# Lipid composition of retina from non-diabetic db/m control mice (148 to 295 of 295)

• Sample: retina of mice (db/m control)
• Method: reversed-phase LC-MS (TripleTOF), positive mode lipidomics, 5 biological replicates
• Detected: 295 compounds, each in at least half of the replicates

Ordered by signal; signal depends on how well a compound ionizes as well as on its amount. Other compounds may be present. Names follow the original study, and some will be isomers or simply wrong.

Rank	Molecule
148	LPE 18:2
149	TG 40:0
150	PE 38:1
151	SM 35:1
152	TG 54:0
153	PC 35:4
154	TG 49:0
155	DG 36:0
156	TG 42:0
157	PC 34:2
158	TG 60:11
159	SM 39:1
160	PC 40:9
161	TG 58:6
162	TG 58:10
163	PE 37:4
164	DG 32:1
165	LPC 18:2
166	TG 53:7
167	PS 38:1
168	PE P-38:1
169	TG 56:8
170	LPC 22:5
171	SM 37:2
172	PC 36:5
173	TG 58:8
174	PC 38:0
175	DG 42:10
176	PC 39:4
177	DG 36:5
178	PC 50:5
179	TG 55:6
180	LPC 16:1
181	TG 58:9
182	PC 42:4
183	LPC P-18:0
184	PC P-36:4
185	PE 34:4
186	TG 55:7
187	PC 44:6
188	PS 42:7
189	PC 40:8
190	TG 53:0
191	DG 30:0
192	DG 22:0
193	PC 30:1
194	PC 44:5
195	PC 34:5
196	LPC 17:1
197	TG 53:6
198	LPE 22:5
199	PE 37:6
200	PC 38:9
201	CE 22:6
202	TG 60:9
203	DG 38:2
204	PE 34:3
205	TG 58:5
206	MG 18:0
207	DG 40:4
208	PC 38:8
209	LPC 20:1
210	LPC 18:3
211	PS 40:1
212	TG 55:5
213	SM 35:2
214	SM 32:2
215	TG 60:13
216	PE P-33:1
217	MG 18:2
218	LPC 20:0
219	PS 35:1
220	TG 62:13
221	TG 58:12
222	SM 42:4
223	DG 32:2
224	PC 17:0
225	LPC 20:2
226	DG 38:1
227	SM 39:2
228	LPC 14:0
229	TG 58:11
230	PC 33:3
231	DG 34:3
232	PE P-40:1
233	TG 58:1
234	TG 57:6
235	DG 42:9
236	DG 40:1
237	MG 20:2
238	DG 38:7
239	LPC 15:0
240	PC P-42:2
241	LPE 20:0
242	LPE 20:5
243	TG 51:6
244	LPC 26:0
245	TG 60:8
246	MG 16:0
247	CE 20:5
248	PC 37:0
249	PE 42:3
250	PS 34:2
251	PC 46:1
252	DG 40:8
253	MG 18:1
254	DG 35:1
255	LPC 20:5
256	DG 35:2
257	DG 42:6
258	PC 19:0
259	PC 39:6
260	TG 54:9
261	TG 60:14
262	TG 62:14
263	PE 42:2
264	LPE 20:1
265	SM 39:0
266	PE 19:2
267	TG 57:7
268	TG 57:9
269	PE 32:2
270	SM 32:0
271	LPE 17:1
272	TG 55:8
273	CE 18:2
274	CE 18:0
275	SM 33:2
276	CE 16:1
277	LPE 16:1
278	CE 16:0
279	CE 22:4
280	DG 42:3
281	DG 37:1
282	DG 35:3
283	CE 22:5
284	PC P-44:4
285	TG 56:11
286	SM 31:1
287	SM 44:0
288	CE 18:3
289	LPC P-20:0
290	DG 44:2
291	CE 18:1
292	LPE 24:1
293	LPE 22:0
294	TG 62:15
295	PC 28:3